Proteome of a Staphylococcus aureus stp phosphatase deletion mutant versus wild type under acid stress

Stp is the only annotated eukaryote-like Ser/Thr phosphatase in Staphylococcus aureus and removes phosphates placed by the kinase PknB. A mutant lacking stp and the wild-type strain were incubated for three days in DMEM at pH 5.5, and whole-cell proteins were compared by label-free mass spectrometry. The study reports that this mutant recovers slowly from stress and forms more antibiotic-tolerant persisters.

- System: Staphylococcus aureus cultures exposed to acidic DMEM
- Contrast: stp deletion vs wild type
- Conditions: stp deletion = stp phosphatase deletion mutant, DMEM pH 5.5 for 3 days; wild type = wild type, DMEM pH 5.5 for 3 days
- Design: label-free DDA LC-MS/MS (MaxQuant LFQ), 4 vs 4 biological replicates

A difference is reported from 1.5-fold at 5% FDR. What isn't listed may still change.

Of 1270 proteins compared, 27 were higher and 31 lower in “stp deletion” than in “wild type”.

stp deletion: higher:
gene	protein name	fold	consistent replicates
SAOUHSC_02855	LysM domain protein	3-fold	4/4
SAOUHSC_00617	Uncharacterized protein	2.9-fold	4/4
SAOUHSC_01187	Non-specific serine/threonine protein kinase	2.8-fold	4/4
fnbA	Fibronectin-binding protein A	2.4-fold	4/4
acpP	Acyl carrier protein	2.3-fold	4/4
trxA	Thioredoxin	2.3-fold	4/4
xseB	Exodeoxyribonuclease 7 small subunit	2.1-fold	4/4
SAOUHSC_01860	Thioredoxin domain-containing protein	2.1-fold	4/4
SAOUHSC_01719	UPF0473 protein SAOUHSC_01719	2-fold	4/4
SAOUHSC_00997	Uncharacterized protein SAOUHSC_00997	1.9-fold	4/4
rpmJ	Large ribosomal subunit protein bL36	1.9-fold	4/4
SAOUHSC_01028	Histidine-containing protein	1.9-fold	4/4
SAOUHSC_01504	Ferredoxin, putative	1.9-fold	4/4
mnhF1	Na(+)/H(+) antiporter subunit F1	1.8-fold	4/4
SAOUHSC_02145	Uncharacterized protein	1.8-fold	4/4
SAOUHSC_01488	Heptaprenyl pyrophosphate synthase subunit A	1.8-fold	4/4
moaC	Cyclic pyranopterin monophosphate synthase	1.8-fold	2/2
SAOUHSC_02583	Transcriptional regulator, putative	1.8-fold	4/4
SAOUHSC_01895	LYZ2 domain-containing protein	1.7-fold	4/4
oatA	O-acetyltransferase OatA	1.7-fold	4/4
SAOUHSC_02264	Accessory gene regulator protein C	1.7-fold	3/3
mgt	Monofunctional glycosyltransferase	1.6-fold	4/4
SAOUHSC_01031	Cytochrome d ubiquinol oxidase, subunit I, putative	1.6-fold	4/4
SAOUHSC_00284	5-nucleotidase, lipoprotein e(P4) family	1.6-fold	4/4
SAOUHSC_00551	DUF1806 family protein	1.6-fold	4/4
SAOUHSC_00182	Isoprenylcysteine carboxyl methyltransferase family protein	1.5-fold	4/4
atl	Bifunctional autolysin	1.5-fold	4/4

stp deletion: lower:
gene name	description	fold	consistent replicates
SAOUHSC_02942	Anaerobic ribonucleoside-triphosphate reductase, putative	2.8-fold	4/4
SAOUHSC_02139	Pyrazinamidase/nicotinamidase, putative	2.5-fold	4/4
hrcA	Heat-inducible transcription repressor HrcA	2.4-fold	4/4
clpB	Chaperone protein ClpB	2.3-fold	4/4
mcsA	Protein-arginine kinase activator protein	2.2-fold	4/4
rpsU	Small ribosomal subunit protein bS21	2.1-fold	4/4
clpC	ATP-dependent Clp protease ATP-binding subunit ClpC	2-fold	4/4
SAOUHSC_00634	ABC transporter, substrate-binding protein, putative	2-fold	4/4
lip2	Lipase 2	1.8-fold	4/4
rpsK	Small ribosomal subunit protein uS11	1.8-fold	4/4
ctsR	Transcriptional regulator CtsR	1.8-fold	4/4
SAOUHSC_01137	Noncanonical pyrimidine nucleotidase, YjjG family	1.8-fold	4/4
SAOUHSC_00877	Fe-S_biosyn domain-containing protein	1.8-fold	3/3
sodA	Superoxide dismutase [Mn] 1	1.8-fold	4/4
bioB	Biotin synthase	1.8-fold	4/4
SAOUHSC_02280	t(6)A37 threonylcarbamoyladenosine biosynthesis protein TsaE	1.8-fold	3/3
isdI	Heme oxygenase (staphylobilin-producing) 2	1.8-fold	4/4
rpsG	Small ribosomal subunit protein uS7	1.7-fold	4/4
rplV	Large ribosomal subunit protein uL22	1.7-fold	4/4
azoR	FMN-dependent NADH:quinone oxidoreductase	1.7-fold	4/4
rpmA	Large ribosomal subunit protein bL27	1.7-fold	4/4
SAOUHSC_01794	Glyceraldehyde-3-phosphate dehydrogenase	1.6-fold	4/4
sodM	Superoxide dismutase [Mn/Fe] 2	1.6-fold	4/4
SAOUHSC_01027	DUF697 domain-containing protein	1.6-fold	4/4
mcsB	Protein-arginine kinase	1.6-fold	4/4
SAOUHSC_02057	dUTP diphosphatase	1.5-fold	4/4
SAOUHSC_01991	ABC transporter, permease protein, putative	1.5-fold	4/4
SAOUHSC_01729	Uncharacterized protein	1.5-fold	4/4
SAOUHSC_01990	Amino acid ABC transporter, ATP-binding protein, putative	1.5-fold	4/4
SAOUHSC_02220	Phi ETA orf 18-like protein	1.5-fold	4/4

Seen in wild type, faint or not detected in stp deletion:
gene	name	replicates detected
SAOUHSC_01186	PPM-type phosphatase domain-containing protein	4/4

The phosphatase itself was detected only in wild type, while the neighbouring Ser/Thr kinase SAOUHSC_01187 is raised about threefold in the mutant. CtsR-regulated proteins, including CtsR, McsA, McsB, ClpC and ClpB, fall together with HrcA, pointing to a weaker protein-quality-control response. Several ribosomal proteins (bS21, uS11, uS7, uL22, bL27) are lower.